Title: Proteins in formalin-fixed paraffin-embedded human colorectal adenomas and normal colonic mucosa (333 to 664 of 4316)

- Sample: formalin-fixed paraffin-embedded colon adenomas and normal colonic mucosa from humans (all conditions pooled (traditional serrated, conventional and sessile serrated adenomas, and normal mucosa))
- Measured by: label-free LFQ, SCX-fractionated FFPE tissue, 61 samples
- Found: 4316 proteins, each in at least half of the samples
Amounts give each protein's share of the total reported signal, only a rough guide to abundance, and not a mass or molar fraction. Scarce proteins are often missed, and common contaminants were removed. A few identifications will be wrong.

Calponin-1 (CNN1): 0.046%; Dihydrolipoyllysine-residue succinyltransferase component of 2-oxoglutarate dehydrogenase complex, mitochondrial (DLST): 0.046%; Annexin (ANXA11): 0.046%; Nuclear mitotic apparatus protein 1 (NUMA1): 0.046%; Tropomyosin alpha-4 chain (TPM4): 0.045%; Coatomer subunit gamma-1 (COPG1): 0.045%; Solute carrier family 25 member 3 (SLC25A3): 0.045%; Coatomer subunit beta (COPB1): 0.045%; Polypyrimidine tract-binding protein 1 (PTBP1): 0.045%; Large ribosomal subunit protein uL15 (RPL27A): 0.045%; Annexin A3 (ANXA3): 0.045%; Amine oxidase [flavin-containing] A (MAOA): 0.045%; T-complex protein 1 subunit eta (CCT7): 0.045%; Neural cell adhesion molecule 1 (NCAM1): 0.044%, detected in 55 of 61; Mitochondrial adenyl nucleotide antiporter SLC25A24 (SLC25A24): 0.044%.
Eukaryotic translation initiation factor 3 subunit L (EIF3L): 0.044%; POTE ankyrin domain family member I (POTEI/POTEJ): 0.044%, detected in 60 of 61; cAMP-dependent protein kinase type II-alpha regulatory subunit (PRKAR2A): 0.044%; Fumarate hydratase, mitochondrial (FH): 0.044%; Immunoglobulin heavy constant mu (IGHM): 0.044%; 2,4-dienoyl-CoA reductase [(3E)-enoyl-CoA-producing], mitochondrial (DECR1): 0.043%; Cullin-associated NEDD8-dissociated protein 1 (CAND1): 0.043%; Large ribosomal subunit protein uL29 (RPL35): 0.043%, detected in 59 of 61; Heterogeneous nuclear ribonucleoprotein H (HNRNPH1): 0.042%; Haptoglobin (HP): 0.042%; Epiplakin (EPPK1): 0.042%; Large ribosomal subunit protein eL33 (RPL35A): 0.042%; Importin subunit beta-1 (KPNB1): 0.042%; Serine/threonine-protein phosphatase 2A 65 kDa regulatory subunit A alpha isoform (PPP2R1A): 0.042%; 2-oxoglutarate dehydrogenase complex component E1 (OGDH): 0.042%.
Dihydrolipoyl dehydrogenase, mitochondrial (DLD): 0.042%; NF110b (F4ZW66): 0.042%; Dihydropyrimidinase-related protein 2 (DPYSL2): 0.042%; Galectin-1 (LGALS1): 0.042%; Acidic leucine-rich nuclear phosphoprotein 32 family member A (ANP32A): 0.042%; Solute carrier family 12 member 2 (SLC12A2): 0.041%; Tubulin beta-2B chain (TUBB2B): 0.041%; Aldehyde dehydrogenase X, mitochondrial (ALDH1B1): 0.041%; Epididymis secretory protein Li 273 (HEL-S-273): 0.041%; Dolichyl-diphosphooligosaccharide--protein glycosyltransferase subunit 2 (RPN2): 0.041%; Aldo-keto reductase family 1 member A1 (AKR1A1): 0.04%; Transforming growth factor-beta-induced protein ig-h3 (TGFBI): 0.04%; Heterogeneous nuclear ribonucleoprotein D0 (HNRNPD): 0.04%; Mitotic interactor and substrate of PLK1 (MISP): 0.04%; Beta-2-microglobulin (B2M): 0.04%.
Protein phosphatase 1G (PPM1G): 0.04%; EF-hand domain-containing protein D2 (EFHD2): 0.04%; Proliferation-associated protein 2G4 (PA2G4): 0.04%; Unconventional myosin-Ic (MYO1C): 0.04%; Heat shock protein 75 kDa, mitochondrial (TRAP1): 0.039%; Bifunctional purine biosynthesis protein ATIC (ATIC): 0.039%; Protein SET (SET/SETSIP): 0.039%; Non-selective voltage-gated ion channel VDAC2 (VDAC2): 0.039%; ATP synthase peripheral stalk subunit d, mitochondrial (ATP5PD): 0.039%; Elongation factor 1-delta (EEF1D): 0.039%; Bifunctional glutamate/proline--tRNA ligase (EPRS1): 0.039%; UTP--glucose-1-phosphate uridylyltransferase (UGP2): 0.039%; Superoxide dismutase [Mn], mitochondrial (SOD2): 0.039%; Inorganic pyrophosphatase (PPA1): 0.039%; UDP-glucuronosyltransferase 2B17 (UGT2B17/UGT2B15): 0.039%, detected in 59 of 61.
Immunoglobulin J chain (JCHAIN): 0.038%; Y-box-binding protein 1 (YBX1): 0.038%; Large ribosomal subunit protein uL11 (RPL12): 0.038%; Coatomer subunit beta' (COPB2): 0.038%; Small ribosomal subunit protein eS28 (RPS28): 0.038%; PDZ and LIM domain protein 1 (PDLIM1): 0.038%; Large ribosomal subunit protein eL34 (RPL34): 0.038%; Hydroxyacyl-coenzyme A dehydrogenase, mitochondrial (HADH): 0.038%; Phosphoglucomutase-1 (PGM1): 0.038%; ATP synthase F(1) complex subunit gamma, mitochondrial (ATP5F1C): 0.038%; Interleukin enhancer-binding factor 2 (ILF2): 0.038%; 6-phosphogluconate dehydrogenase, decarboxylating (PGD): 0.038%; EMILIN-1 (EMILIN1): 0.038%; Heterochromatin protein 1-binding protein 3 (HP1BP3): 0.038%; Signal recognition particle subunit SRP72 (SRP72): 0.038%.
Decorin (DCN): 0.038%; SEPT9: 0.037%; Large ribosomal subunit protein eL15 (RPL15): 0.037%; Ras-related protein Rab-5C (RAB5C): 0.037%; Small ribosomal subunit protein eS26 (RPS26): 0.037%; Tissue alpha-L-fucosidase (FUCA1): 0.037%; Phosphoenolpyruvate carboxykinase [GTP], mitochondrial (PCK2): 0.037%; Cell surface A33 antigen (GPA33): 0.036%; Mortality factor 4-like protein 1 (MORF4L1): 0.036%, detected in 41 of 61; Activated RNA polymerase II transcriptional coactivator p15 (SUB1): 0.036%; Large ribosomal subunit protein eL19 (RPL19): 0.036%; Cytochrome b-c1 complex subunit Rieske, mitochondrial (UQCRFS1/UQCRFS1P1): 0.036%; Carbonyl reductase [NADPH] 1 (CBR1): 0.036%; Delta(3,5)-Delta(2,4)-dienoyl-CoA isomerase, mitochondrial (ECH1): 0.036%; Src substrate cortactin (CTTN): 0.036%.
Bifunctional 3'-phosphoadenosine 5'-phosphosulfate synthase 2 (PAPSS2): 0.036%; RNA-binding motif protein, X chromosome (RBMX): 0.036%; Large ribosomal subunit protein uL18 (RPL5): 0.036%; Argininosuccinate synthase (ASS1): 0.036%; Polyadenylate-binding protein 1 (PABPC1): 0.036%; Fibronectin (FN1): 0.035%; Matrin-3 (MATR3): 0.035%; Aldehyde dehydrogenase 1A1 (ALDH1A1): 0.035%; Dynamin-2 (DNM2): 0.035%; Integrin beta-4 (ITGB4): 0.035%; Tubulin alpha-4A chain (TUBA4A): 0.035%; Small ribosomal subunit protein uS8 (RPS15A): 0.035%; Succinate dehydrogenase [ubiquinone] flavoprotein subunit, mitochondrial (SDHA): 0.035%; NADH-ubiquinone oxidoreductase 75 kDa subunit, mitochondrial (NDUFS1): 0.035%; Eukaryotic translation initiation factor 3 subunit A (EIF3A): 0.035%.
Large ribosomal subunit protein uL22 (RPL17): 0.034%; Phosphoglycerate mutase 1 (PGAM1): 0.034%; Ubiquitin-conjugating enzyme E2 N (UBE2N): 0.034%; Caveolae-associated protein 1 (CAVIN1): 0.034%; Ras GTPase-activating-like protein IQGAP2 (IQGAP2): 0.034%; cDNA, FLJ96580, highly similar to Homo sapiens hepatoma-derived growth factor (high-mobility group protein 1-like) (HDGF), mRNA (B2RDE8): 0.034%; Septin-2 (SEPTIN2): 0.034%; ATP-dependent RNA helicase DDX1 (DDX1): 0.034%; Glutamine--tRNA ligase (QARS1): 0.034%; Vacuolar protein sorting-associated protein 35 (VPS35): 0.034%; Cytosol aminopeptidase (LAP3): 0.033%; Proteasome subunit beta type (Q53FT8): 0.033%; UDP-glucose:glycoprotein glucosyltransferase 1 (UGGT1): 0.033%; ATP synthase peripheral stalk subunit OSCP, mitochondrial (ATP5PO): 0.033%; 3-hydroxyacyl-CoA dehydrogenase type-2 (HSD17B10): 0.033%.
Pyridoxal-dependent decarboxylase domain-containing protein 1 (PDXDC1): 0.033%; Flavin reductase (NADPH) (BLVRB): 0.033%; Sodium/potassium-transporting ATPase subunit beta-1 (ATP1B1): 0.033%; Coatomer subunit delta (ARCN1): 0.033%; Kinectin (KTN1): 0.033%; 4-trimethylaminobutyraldehyde dehydrogenase (ALDH9A1): 0.032%; Large ribosomal subunit protein eL24 (RPL24): 0.032%; Rho GDP-dissociation inhibitor 1 (ARHGDIA): 0.032%; UMP-CMP kinase (CMPK1): 0.032%; Cytochrome c (CYCS): 0.032%; Ras-related protein Rap-1b (RAP1B/RAP1BL): 0.032%; Myosin light chain kinase, smooth muscle (MYLK): 0.032%; Actin-related protein 2 (ACTR2): 0.032%; Large ribosomal subunit protein eL14 (RPL14): 0.032%; EH domain-containing protein 2 (EHD2): 0.031%.
Glutathione S-transferase kappa 1 (GSTK1): 0.031%; Fatty acid-binding protein 5 (FABP5): 0.031%; Heterogeneous nuclear ribonucleoprotein Q (SYNCRIP): 0.031%; Non-POU domain-containing octamer-binding protein (NONO): 0.031%; Myoferlin (MYOF): 0.031%; Carboxymethylenebutenolidase homolog (CMBL): 0.031%; Cell division control protein 42 homolog (CDC42): 0.031%; Leucine-rich repeat-containing protein 59 (LRRC59): 0.031%; N(G),N(G)-dimethylarginine dimethylaminohydrolase 1 (DDAH1): 0.031%; Aldo-keto reductase family 1 member B10 (AKR1B10): 0.031%; Puromycin-sensitive aminopeptidase (NPEPPS): 0.031%; Stalled ribosome sensor GCN1 (PRIC295): 0.03%; Coactosin-like protein (COTL1): 0.03%; Transcription intermediary factor 1-beta (TRIM28): 0.03%; Band 3 anion transport protein (SLC4A1): 0.03%.
Calpain small subunit 1 (CAPNS1): 0.03%; Integrin beta-1 (ITGB1): 0.03%; Far upstream element-binding protein 2 (KHSRP): 0.03%; Aspartate--tRNA ligase, cytoplasmic (DARS1): 0.03%; Serpin B6 (SERPINB6): 0.03%; ATP-dependent RNA helicase DDX3X (DDX3X): 0.03%; Dolichyl-diphosphooligosaccharide--protein glycosyltransferase 48 kDa subunit (DDOST): 0.03%; Apolipoprotein B-100 (APOB): 0.03%; Cytochrome c oxidase subunit 7A2, mitochondrial (COX7A2): 0.03%; GTPase IMAP family member 4 (GIMAP4): 0.029%; Alcohol dehydrogenase class-3 (ADH5): 0.029%; Ig-like domain-containing protein (DKFZp686E23209): 0.029%; Prolyl endopeptidase (PREP): 0.029%; NADH-cytochrome b5 reductase 3 (CYB5R3): 0.029%; Protein S100-A9 (S100A9): 0.029%.
Integrin alpha-6 (ITGA6): 0.029%; ATP synthase peripheral stalk subunit b, mitochondrial (ATP5PB): 0.029%; Annexin A7 (ANXA7): 0.029%; N-acetylneuraminate-9-phosphate synthase (NANS): 0.028%; RNA cytidine acetyltransferase (NAT10): 0.028%; Stress-induced-phosphoprotein 1 (STIP1): 0.028%; Desmoglein-2 (DSG2): 0.028%; Eukaryotic initiation factor 4A-III (EIF4A3): 0.028%; Calpastatin (CAST): 0.028%; 26S proteasome non-ATPase regulatory subunit 11 (PSMD11): 0.028%; ATP-citrate synthase (ACLY): 0.028%; Far upstream element-binding protein 1 (B4E0X8): 0.028%; Enoyl-CoA hydratase, mitochondrial (ECHS1): 0.028%; Mucin-5AC (MUC5AC): 0.028%; Clathrin light chain B (CLTB): 0.028%.
Argininosuccinate lyase (ASL): 0.028%; Pyruvate dehydrogenase E1 component subunit alpha, somatic form, mitochondrial (PDHA1): 0.028%; Coronin-1B (CORO1B): 0.027%; Proteasome subunit alpha type-1 (PSMA1): 0.027%; U5 small nuclear ribonucleoprotein 200 kDa helicase (SNRNP200): 0.027%; Heterogeneous nuclear ribonucleoprotein L (HNRNPL): 0.027%; Ribonuclease inhibitor (RNH1): 0.027%; Poly [ADP-ribose] polymerase 1 (PARP1): 0.027%; Delta-1-pyrroline-5-carboxylate synthase (ALDH18A1): 0.027%; Pre-mRNA-processing-splicing factor 8 (PRPF8): 0.027%; 14-3-3 protein gamma (YWHAG): 0.027%; Junction plakoglobin (JUP): 0.027%; Ras-related C3 botulinum toxin substrate 1 (RAC1/RAC3): 0.027%; Cytochrome b-c1 complex subunit 7 (UQCRB): 0.027%; Splicing factor 3B subunit 1 (SF3B1): 0.027%.
Mitochondrial proton/calcium exchanger protein (LETM1): 0.027%; GTP:AMP phosphotransferase AK3, mitochondrial (AK3): 0.027%; small monomeric GTPase (RAB6A): 0.027%; General vesicular transport factor p115 (USO1): 0.027%; Prosaposin (PSAP): 0.027%; AP-2 complex subunit beta (AP2B1): 0.026%; GMP reductase 2 (GMPR2): 0.026%, detected in 60 of 61; Large ribosomal subunit protein uL6 (RPL9): 0.026%; Valine--tRNA ligase (VARS1): 0.026%; F-actin-capping protein subunit alpha-1 (CAPZA1): 0.026%; Phenylalanine--tRNA ligase beta subunit (FARSB): 0.026%; Apoptosis-inducing factor 1, mitochondrial (AIFM1): 0.026%; High mobility group protein HMG-I/HMG-Y (HMGA1): 0.026%; Purine nucleoside phosphorylase (PNP): 0.026%; Transforming protein RhoA (RHOA): 0.026%.
Glutathione S-transferase omega-1 (GSTO1): 0.026%; Coagulation factor XIII A chain (F13A1): 0.026%; RNA-splicing ligase RtcB homolog (RTCB): 0.026%; Proteasome subunit alpha type-5 (PSMA5): 0.026%; Eukaryotic translation initiation factor 2 subunit 1 (EIF2S1): 0.026%; Mast cell carboxypeptidase A (CPA3): 0.026%; Heterogeneous nuclear ribonucleoprotein H3 (HNRNPH3): 0.025%; MARCKS-related protein (MARCKSL1): 0.025%; Aminopeptidase B (RNPEP): 0.025%; Tetraspanin-8 (TSPAN8): 0.025%, detected in 60 of 61; Proteasome subunit alpha type-4 (PSMA4): 0.025%; Large ribosomal subunit protein eL20 (RPL18A): 0.025%; Rho GTPase-activating protein 1 (ARHGAP1): 0.025%; Vesicular integral-membrane protein VIP36 (LMAN2): 0.025%; Heterogeneous nuclear ribonucleoprotein U-like protein 2 (HNRNPUL2): 0.025%.
Serpin H1 (SERPINH1): 0.025%; HLA class I histocompatibility antigen, A alpha chain (HLA-A): 0.025%; Echinoderm microtubule-associated protein-like 4 (EML4): 0.025%; Kinesin-1 heavy chain (KIF5B): 0.025%; Cocaine esterase (CES2): 0.025%; Guanine nucleotide-binding protein G(I)/G(S)/G(T) subunit beta-1 (GNB1): 0.025%; Heat shock 70 kDa protein 4 (HSPA4): 0.025%; NAD(P) transhydrogenase, mitochondrial (NNT): 0.025%; Lipopolysaccharide-responsive and beige-like anchor protein (LRBA): 0.025%; Cysteine and glycine-rich protein 1 (CSRP1): 0.025%; Protein transport protein Sec31A (SEC31A): 0.025%; Poly(rC)-binding protein 2 (PCBP2): 0.024%; Anterior gradient protein 3 (AGR3): 0.024%; Proteasome subunit alpha type-7 (PSMA7): 0.024%; Glycerol-3-phosphate dehydrogenase, mitochondrial (GPD2): 0.024%.
Endoplasmic reticulum resident protein 44 (ERP44): 0.024%; Serpin B5 (SERPINB5): 0.024%; ATP-dependent 6-phosphofructokinase, liver type (PFKL): 0.024%; Nucleobindin-1 (NUCB1): 0.024%; Alanine--tRNA ligase, cytoplasmic (AARS1): 0.024%; Vesicle-trafficking protein SEC22b (SEC22B): 0.024%; Leukotriene A-4 hydrolase (LTA4H): 0.024%; Alpha-1-antichymotrypsin (SERPINA3): 0.024%; 14-3-3 protein theta (YWHAQ): 0.024%; Heterogeneous nuclear ribonucleoprotein A0 (HNRNPA0): 0.024%; Ras-related protein Rab-2A (RAB2A): 0.024%; Guanine nucleotide-binding protein G(i) subunit alpha-2 (GNAI2): 0.024%; Large ribosomal subunit protein eL27 (RPL27): 0.024%; Reticulon-4 (RTN4): 0.023%; Periostin (POSTN): 0.023%.
UV excision repair protein RAD23 homolog B (RAD23B): 0.023%; Lamina-associated polypeptide 2, isoform alpha (TMPO): 0.023%; Golgi apparatus protein 1 (GLG1): 0.023%; ATP-dependent RNA helicase DHX15 (DHX15): 0.023%; Nicotinamide phosphoribosyltransferase (NAMPT): 0.023%; Small ribosomal subunit protein eS10 (RPS10-NUDT3): 0.023%; Histone H2B type 2-E (H2BC21/H2BC11/H2BC3): 0.023%, detected in 59 of 61; Adenylate kinase 2, mitochondrial (AK2): 0.023%; Ubiquitin carboxyl-terminal hydrolase 5 (USP5): 0.023%; Protein Niban 2 (NIBAN2): 0.023%; Short-chain specific acyl-CoA dehydrogenase, mitochondrial (E5KSE7): 0.023%; Deoxynucleoside triphosphate triphosphohydrolase SAMHD1 (SAMHD1): 0.023%; Nascent polypeptide-associated complex subunit alpha (NACA): 0.023%; Adenine phosphoribosyltransferase (APRT): 0.023%; 26S proteasome non-ATPase regulatory subunit 2 (PSMD2): 0.023%.
SH3 domain-binding glutamic acid-rich-like protein 3 (SH3BGRL3): 0.023%; Cytochrome c oxidase subunit 6C (COX6C): 0.023%; Hsc70-interacting protein (ST13/ST13P5): 0.023%; Dihydrolipoyllysine-residue acetyltransferase component of pyruvate dehydrogenase complex, mitochondrial (DLAT): 0.023%; Programmed cell death protein 4 (PDCD4): 0.023%; Serine/arginine-rich splicing factor 6 (SRSF6): 0.023%; Claudin-3 (CLDN3): 0.022%; Large ribosomal subunit protein uL13 (RPL13A): 0.022%; Extended synaptotagmin-1 (ESYT1): 0.022%; B-cell receptor-associated protein 31 (BCAP31): 0.022%; General transcription factor II-I (GTF2I): 0.022%; GDP-L-fucose synthase (GFUS): 0.022%; Alpha-adducin (ADD1): 0.022%; Superoxide dismutase [Cu-Zn] (SOD1): 0.022%; Cytoplasmic FMR1-interacting protein 1 (CYFIP1): 0.022%.
14-3-3 protein eta (YWHAH): 0.022%; Filamin-C (FLNC): 0.022%; Vesicle-fusing ATPase (NSF): 0.022%; Aspartate aminotransferase, cytoplasmic (GOT1): 0.022%; Calpain-2 catalytic subunit (B4E1R7): 0.022%; Perilipin-3 (PLIN3): 0.022%; Dolichyl-diphosphooligosaccharide--protein glycosyltransferase subunit STT3A (STT3A): 0.022%; Endoplasmic reticulum resident protein 29 (ERP29): 0.022%; ATP synthase F(0) complex subunit g, mitochondrial (ATP5MG): 0.022%; Cystatin-B (CSTB): 0.022%, detected in 60 of 61; Enoyl-CoA delta isomerase 1, mitochondrial (ECI1): 0.022%; Isoleucine--tRNA ligase, cytoplasmic (IARS1): 0.022%; Carnitine O-palmitoyltransferase 1, liver isoform (CPT1A): 0.021%; Protein-glutamine gamma-glutamyltransferase 2 (TGM2): 0.021%; Membrane-associated progesterone receptor component 1 (PGRMC1): 0.021%.
Histone H1.10 (H1-10): 0.021%; Amine oxidase [copper-containing] 3 (AOC3): 0.021%; Proteasome subunit alpha type-6 (PSMA6): 0.021%; Splicing factor 3B subunit 2 (SF3B2): 0.021%; Tumor protein D52 (H0YC42): 0.021%; Ribosomal protein eS27-like (RPS27L): 0.021%; Serine/arginine-rich splicing factor 3 (SRSF3): 0.021%; Transmembrane emp24 domain-containing protein 10 (TMED10): 0.021%; Na(+)/H(+) exchange regulatory cofactor NHE-RF1 (NHERF1): 0.021%; Cell adhesion molecule CEACAM5 (CEACAM5): 0.021%; Putative protein-lysine deacylase ABHD14B (ABHD14B): 0.021%; High mobility group protein B2 (HMGB2): 0.021%; Constitutive coactivator of PPAR-gamma-like protein 1 (FAM120A): 0.021%; Tryptophan--tRNA ligase, cytoplasmic (WARS1): 0.02%; 26S proteasome regulatory subunit 7 (PSMC2): 0.02%.
Aldo-keto reductase family 1 member C3 (AKR1C3): 0.02%; Glutathione reductase, mitochondrial (GSR): 0.02%; Isoleucine--tRNA ligase, mitochondrial (IARS2): 0.02%; Small ribosomal subunit protein eS12 (RPS12): 0.02%; ELAV-like protein 1 (ELAVL1): 0.02%; Ras-related protein Rab-10 (RAB10): 0.02%; Septin-7 (SEPTIN7): 0.02%; All-trans-retinol dehydrogenase [NAD(+)] ADH1B (ADH1B): 0.02%; Nucleolar protein 56 (NOP56): 0.02%; Ras-related protein Rab-14 (RAB14): 0.02%; Actin-related protein 2/3 complex subunit 1B (ARPC1B): 0.02%; Heterogeneous nuclear ribonucleoprotein A/B (HNRNPAB): 0.02%; Peptidyl-prolyl cis-trans isomerase FKBP4 (FKBP4): 0.02%; NADH dehydrogenase [ubiquinone] iron-sulfur protein 3, mitochondrial (NDUFS3): 0.02%; Chromogranin-A (CHGA): 0.02%.
AP-2 complex subunit alpha-1 (AP2A1): 0.02%; Arginine--tRNA ligase, cytoplasmic (RARS1): 0.02%.